# Mus musculus Mast3, Microtubule-associated serine/threonine-protein kinase 3

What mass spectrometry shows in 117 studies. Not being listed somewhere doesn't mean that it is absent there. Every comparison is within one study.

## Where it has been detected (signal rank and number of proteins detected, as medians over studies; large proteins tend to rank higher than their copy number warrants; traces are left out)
• hippocampal CA pyramidal cell layer [#890 of 3800 (1 study)]
• dentate gyrus granule cell layer [#1100 of 3700 (1 study)]
• naive CD4+ T cells [#1500 of 4500 (1 study)]
• fetal liver HSPCs [#1700 of 3800 (1 study)]
• striatum [#2000 of 5400 (6 studies, 1100 to 3600)]
• cerebral cortex [#2600 of 6500 (8 studies, middle half 2200 to 2800)]
• T-cell blasts [#2200 of 4100 (1 study)]
• forebrain excitatory neurons [#2400 of 4700 (1 study)]
• prefrontal cortex [#2800 of 6200 (3 studies, 2800 to 3000)]
• Th2 cells [#3100 of 7200 (2 studies, 1800 to 4500)]
• AML cells [#2800 of 5600 (1 study)]
• hippocampus [#2700 of 4900 (22 studies, middle half 2300 to 3100)]
• activated CD4+ T cells [#2600 of 4600 (2 studies, 2500 to 2700)]
• γδT17 cells [#3000 of 6100 (1 study)]
• brain [#3100 of 6000 (22 studies, middle half 2600 to 3400)]
• cortex [#2600 of 4200 (1 study)]
• dentate gyrus [#2900 of 4700 (1 study)]
• hippocampal neurons [#3800 of 8000 (1 study)]
• CD4+ T cells [#3600 of 7100 (3 studies, 3300 to 4200)]
• T cells [#3800 of 7400 (1 study)]
• immortalized bone marrow-derived macrophages [#3400 of 5100 (1 study)]
• bone marrow-derived macrophages [#4300 of 8000 (2 studies)]
• IMG microglial cells [#4400 of 8100 (1 study)]
• frontal cortex [#3700 of 5400 (2 studies, 2800 to 4600)]
• nucleus accumbens [#3700 of 5400 (1 study)]
• ML-1 cells [#4300 of 7000 (1 study)]
• blood myeloid cells [#4100 of 6000 (1 study)]
• CD8+ T cells [#4400 of 6900 (4 studies, 4200 to 5000)]
• pancreas [#5000 of 7900 (1 study)]
• cortical neurons [#5400 of 8600 (1 study)]
• lymph node T cells [#4900 of 7000 (1 study)]
• thalamus [#5500 of 8800 (1 study)]
• kidney [#6100 of 11000 (1 study)]
• liver [#5300 of 7800 (5 studies, 2100 to 5900)]
• primary neurons [#5900 of 9200 (1 study)]
• blood progenitor cells [#5700 of 8300 (1 study)]
• lung [#6800 of 9700 (1 study)]

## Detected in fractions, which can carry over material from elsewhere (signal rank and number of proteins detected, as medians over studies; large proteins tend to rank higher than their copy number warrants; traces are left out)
• brain, membranes [#770 of 3900 (2 studies, 280 to 1200)]
• cerebral cortex, synaptoneurosomes [#1900 of 8600 (1 study)]

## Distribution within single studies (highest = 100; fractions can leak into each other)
• cerebellum 100, hippocampus 15, cerebral cortex 13
• brain 100, liver 54, kidney 40

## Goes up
• TLR9 ligand added vs none, in wild-type B cells stimulated with anti-IgM and anti-CD40 — splenic CD23+ B cells from mice, purified and stimulated in vitro — 1.7x (n=4)
• TLR9 ligand added vs none, in Rock1 knockout B cells stimulated with anti-IgM and anti-CD40 — splenic CD23+ B cells from mice, purified and stimulated in vitro — 1.5x (n=4)
• 4 weeks vs 1 week of age — brain of C57BL/6J mice — 2.6x (n=9)
• Usp30 knockout vs wild type, both restimulated with anti-CD3 for 4.5 h — in vitro activated cytotoxic T lymphocytes from mouse, maintained in IL-2 — 1.5x (n=4)
• Usp30 knockout vs wild type, both restimulated with anti-CD3 for 4.5 h plus cycloheximide — in vitro activated cytotoxic T lymphocytes from mouse, maintained in IL-2 — 1.5x (n=4)

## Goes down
• activated vs naive — primary B cells from mouse lymph nodes — 2.5x (n=3)
• PD184352 (2 uM) vs no inhibitor, both GP33-stimulated for 24 h — CD8 T cells sorted from lymph nodes of P14 TCR-transgenic mice after in vitro peptide stimulation — 2x (n=3)
• CD3/CD28 stimulation for 48 h vs not stimulated, Foxk1 knockout — CD8+ T cells from wild-type mice — 1.5x (n=4)
• CCl4 vs olive oil control — liver of male C57BL/6 mice — 1.4x (n=3)
• liver-specific Lonp1 knockout vs wild type — liver of mice — 2.3x (n=3)
• cerulein-induced acute pancreatitis vs sham — pancreas of mice — 1.9x (n=6)
• 24 h 2D culture of primary hepatocytes vs whole liver — primary hepatocytes isolated from liver of adult male C57BL/6NTac mice and 2D-cultured vs liver of adult male C57BL/6NTac mice — quantified only in Liver (n=8)
• Mov10l1 conditional knockout vs littermate control — testes of adult mice — 4.8x (n=5)

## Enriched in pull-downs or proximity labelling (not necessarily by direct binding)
• anti-α1 IP vs anti-Gria2/3 control IP — immunoprecipitates from mouse olfactory bulb extract — 2.2x (n=4)

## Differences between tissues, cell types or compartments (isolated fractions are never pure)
• kidney vs brain — Mus musculus — 2.6x lower (n=2)
• liver vs brain — Mus musculus — 1.9x lower (n=2)

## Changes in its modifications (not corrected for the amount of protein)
• S1151+S1156 phosphorylation (Q3U214): TrkC D240A;D242A knock-in vs wild type — cortex of 4-6 week-old mice — 1.4x lower (n=4)
• S1156 phosphorylation (Q3U214): JAK2 V617F vs wild-type JAK2, both untreated — mouse Ba/F3 pro-B cells expressing JAK2 — 1.7x lower (n=4)
• S1156 phosphorylation (Q3U214): EPO vs untreated, wild-type JAK2 — mouse Ba/F3 pro-B cells expressing JAK2 — quantified only in WT untreated (n=4)
• S1215 phosphorylation (Q3U214): insulin (100 nM, 10 min) vs no insulin, in control cells — mouse 3T3-L1 adipocytes differentiated in culture — 3.3x lower (n=6)
• S1215 phosphorylation (Q3U214): insulin (100 nM, 10 min) vs no insulin, in TNF-treated cells — mouse 3T3-L1 adipocytes differentiated in culture — 1.8x lower (n=4)
• S1215 phosphorylation (Q3U214): chronic insulin vs untreated, both insulin-stimulated — mouse 3T3-L1 adipocytes differentiated in culture — 1.7x higher (n=4)
• S1215 phosphorylation (Q3U214): dexamethasone vs untreated, both insulin-stimulated — mouse 3T3-L1 adipocytes differentiated in culture — 1.9x higher (n=4); this study has 2 more such comparisons
• S1217 phosphorylation (Q3U214): insulin stimulation vs no insulin, both untreated — 3T3-L1 adipocytes differentiated in culture from fibroblasts — 3.1x lower (n=4)
• S1217 phosphorylation (Q3U214): insulin (100 nM, 10 min) vs no insulin, in control cells — mouse 3T3-L1 adipocytes differentiated in culture — 3.6x lower (n=6)
• S1217 phosphorylation (Q3U214): insulin (100 nM, 10 min) vs no insulin, in dexamethasone-treated cells — mouse 3T3-L1 adipocytes differentiated in culture — 3.5x lower (n=4)
• S1217 phosphorylation (Q3U214): insulin (100 nM, 10 min) vs no insulin, in MPQ-treated cells — mouse 3T3-L1 adipocytes differentiated in culture — 4.7x lower (n=4)
• S1217 phosphorylation (Q3U214): JAK2 V617F vs wild-type JAK2, both untreated — mouse Ba/F3 pro-B cells expressing JAK2 — 11x lower (n=4)
• S1217 phosphorylation (Q3U214): EPO vs untreated, wild-type JAK2 — mouse Ba/F3 pro-B cells expressing JAK2 — 6.6x lower (n=4)
• S1217 and/or S1229 phosphorylation (Q3U214): 5 min of epiblast-like cell induction vs untreated — mouse embryonic stem cells (E14TG2a) differentiated towards epiblast-like cells — 6x lower (n=4)
• S1217 and/or S1229 phosphorylation (Q3U214): 30 min of epiblast-like cell induction vs untreated — mouse embryonic stem cells (E14TG2a) differentiated towards epiblast-like cells — 5x lower (n=4)
• S1229 phosphorylation (Q3U214): insulin stimulation vs no insulin, both untreated — 3T3-L1 adipocytes differentiated in culture from fibroblasts — 2x lower (n=4)
• S1229 phosphorylation (Q3U214): insulin (100 nM, 10 min) vs no insulin, in control cells — mouse 3T3-L1 adipocytes differentiated in culture — 1.5x lower (n=6)
• S1229 phosphorylation (Q3U214): TNF vs untreated, both insulin-stimulated — mouse 3T3-L1 adipocytes differentiated in culture — 1.8x lower (n=4)
• S1229 phosphorylation (Q3U214): dexamethasone vs untreated, both unstimulated — mouse 3T3-L1 adipocytes differentiated in culture — 1.8x lower (n=4)
• S1229 phosphorylation (Q3U214): TNF vs untreated, both unstimulated — mouse 3T3-L1 adipocytes differentiated in culture — 2.3x lower (n=4)
• S1229 phosphorylation (Q3U214): JAK2 V617F vs wild-type JAK2, both untreated — mouse Ba/F3 pro-B cells expressing JAK2 — quantified only in WT untreated (n=4)
• S1229 phosphorylation (Q3U214): EPO vs untreated, wild-type JAK2 — mouse Ba/F3 pro-B cells expressing JAK2 — quantified only in WT untreated (n=4)
• S1229 phosphorylation (Q3U214): HBSS starvation (1 h) vs fed DMEM, in ULK1-re-expressing cells — ULK1/ULK2 double knockout mouse embryonic fibroblasts — 4.2x higher (n=5)
• S1289 phosphorylation (Q3U214): TNF vs untreated, both insulin-stimulated — mouse 3T3-L1 adipocytes differentiated in culture — 1.9x lower (n=4)
• S1289 phosphorylation (Q3U214): antimycin A vs untreated, both insulin-stimulated — mouse 3T3-L1 adipocytes differentiated in culture — 1.9x lower (n=4)
• S1289 phosphorylation (Q3U214): TNF vs untreated, both unstimulated — mouse 3T3-L1 adipocytes differentiated in culture — 2.1x lower (n=4)
• S1289 phosphorylation (Q3U214): antimycin A vs untreated, both unstimulated — mouse 3T3-L1 adipocytes differentiated in culture — 2.4x lower (n=4)
• S1289 phosphorylation (Q3U214): Ybx1 shRNA knockdown vs non-targeting shRNA — mouse Ba/F3 pro-B cells expressing JAK2 V617F — 1.9x higher (n=4)
• S156 phosphorylation (Q3U214): insulin (100 nM, 10 min) vs no insulin, in control cells — mouse 3T3-L1 adipocytes differentiated in culture — 2.5x lower (n=6)
• S156 phosphorylation (Q3U214): TNF vs untreated, both unstimulated — mouse 3T3-L1 adipocytes differentiated in culture — 2.3x lower (n=4)
• S156 phosphorylation (Q3U214): JAK2 V617F vs wild-type JAK2, both untreated — mouse Ba/F3 pro-B cells expressing JAK2 — 2.9x lower (n=4)
• S156 phosphorylation (Q3U214): ruxolitinib and EPO vs EPO alone, wild-type JAK2 — mouse Ba/F3 pro-B cells expressing JAK2 — 1.9x higher (n=4)
• S156 phosphorylation (Q3U214): 450 mOsm/l medium vs 350 mOsm/l control, both at 37 °C — quiescent primary lung fibroblasts from mice, grown to confluence in culture — 1.7x higher (n=2)
• S157 phosphorylation (Q3U214): JAK2 V617F vs wild-type JAK2, both untreated — mouse Ba/F3 pro-B cells expressing JAK2 — 7.7x lower (n=4)
• S159 phosphorylation (Q3U214): TNF vs untreated, both insulin-stimulated — mouse 3T3-L1 adipocytes differentiated in culture — 2.9x lower (n=4)
• S159 phosphorylation (Q3U214): JAK2 V617F vs wild-type JAK2, both untreated — mouse Ba/F3 pro-B cells expressing JAK2 — 2.1x lower (n=4)
• S168 phosphorylation (Q3U214): insulin (100 nM, 10 min) vs no insulin, in control cells — mouse 3T3-L1 adipocytes differentiated in culture — 1.8x higher (n=6)
• S168 phosphorylation (Q3U214): insulin (100 nM, 10 min) vs no insulin, in MPQ-treated cells — mouse 3T3-L1 adipocytes differentiated in culture — 2x higher (n=4)
• S168 phosphorylation (Q3U214): chronic insulin vs untreated, both insulin-stimulated — mouse 3T3-L1 adipocytes differentiated in culture — 2.8x lower (n=4)
• S168 phosphorylation (Q3U214): dexamethasone vs untreated, both insulin-stimulated — mouse 3T3-L1 adipocytes differentiated in culture — 2.2x lower (n=4)
• S168 phosphorylation (Q3U214): TNF vs untreated, both insulin-stimulated — mouse 3T3-L1 adipocytes differentiated in culture — 2.1x lower (n=4)
• S370 phosphorylation (Q3U214): chronic insulin vs untreated, both insulin-stimulated — mouse 3T3-L1 adipocytes differentiated in culture — 1.9x lower (n=4)
• S370 phosphorylation (Q3U214): dexamethasone vs untreated, both insulin-stimulated — mouse 3T3-L1 adipocytes differentiated in culture — 2.4x lower (n=4)
• S370 phosphorylation (Q3U214): TNF vs untreated, both insulin-stimulated — mouse 3T3-L1 adipocytes differentiated in culture — 2x lower (n=4)
• S702 phosphorylation (Q3U214): TrkC D240A;D242A knock-in vs wild type — cortex of 4-6 week-old mice — 1.4x lower (n=4)
• S732 phosphorylation (Q3U214): high KCl (56 mM, 5 min) vs low KCl (5.6 mM, 5 min) — cultured hippocampal neurons from mouse embryos (DIV21) — 1.7x lower (n=4)
• S750 phosphorylation (Q3U214): 4OHT induction of cRAF-ErT2 (2 h) vs non-induced, both with DMSO — Erk1-knockout, Erk2-null mouse embryonic stem cells expressing analogue-sensitive Erk2 Q103A and inducible cRAF-ErT2 — 1.9x higher (n=3)
• S769 phosphorylation (Q3U214): 450 mOsm/l medium vs 350 mOsm/l control, both at 37 °C — quiescent primary lung fibroblasts from mice, grown to confluence in culture — 1.6x higher (n=2)
• S868 phosphorylation (Q3U214): high KCl (56 mM, 5 min) vs low KCl (5.6 mM, 5 min) — cultured hippocampal neurons from mouse embryos (DIV21) — 1.8x lower (n=4)
• S943 phosphorylation (Q3U214): EPO vs untreated, wild-type JAK2 — mouse Ba/F3 pro-B cells expressing JAK2 — quantified only in WT EPO (n=4)
• S943 phosphorylation (Q3U214): ruxolitinib and EPO vs EPO alone, wild-type JAK2 — mouse Ba/F3 pro-B cells expressing JAK2 — 1.7x higher (n=4)
• S946 phosphorylation (Q3U214): ruxolitinib and EPO vs EPO alone, wild-type JAK2 — mouse Ba/F3 pro-B cells expressing JAK2 — 1.7x higher (n=4)